== RLA2 60S acidic ribosomal protein P2 in Salmo salar ==

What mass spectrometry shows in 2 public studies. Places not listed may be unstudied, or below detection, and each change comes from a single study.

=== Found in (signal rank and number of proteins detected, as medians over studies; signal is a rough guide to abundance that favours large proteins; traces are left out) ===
  skin mucus: rank 180 of 860 (1 study)
  medulla oblongata: rank 1700 of 9100 (1 study)
  cerebellum: rank 2000 of 9300 (1 study)
  pituitary gland: rank 2100 of 9400 (1 study)
  telencephalon: rank 2200 of 9700 (1 study)
  optic tectum: rank 2900 of 9400 (1 study)